Title: 3-methyl-2-oxobutanoate hydroxymethyltransferase (panB) in Roseburia intestinalis [C7GCJ1]

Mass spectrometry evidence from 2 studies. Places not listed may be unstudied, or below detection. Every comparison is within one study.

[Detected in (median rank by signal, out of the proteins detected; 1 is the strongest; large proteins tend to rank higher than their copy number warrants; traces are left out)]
- cultured cells  rank 960 of 1600 (2 studies, 940 to 970)

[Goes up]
- growth on AcGGM vs growth on glucose [intracellular proteins of Roseburia intestinalis L1-82 cultured in YCFA medium]: 5.7-fold (n=3)
- duloxetine vs DMSO control [Roseburia intestinalis cultures grown anaerobically in mGAM medium]: 2.1-fold (n=3)
- duloxetine plus isosteviol vs DMSO control [Roseburia intestinalis cultures grown anaerobically in mGAM medium]: 2.8-fold (n=3)